**LOC107890156 Adenylyl-sulfate kinase, Gossypium hirsutum**

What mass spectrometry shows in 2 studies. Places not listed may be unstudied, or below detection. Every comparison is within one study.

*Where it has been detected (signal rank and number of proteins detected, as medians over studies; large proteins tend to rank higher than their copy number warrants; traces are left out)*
pollen | #340 of 810 (1 study)
mature pollen | #790 of 4400 (1 study)
pollen, binucleate microspore stage | #3100 of 4500 (1 study)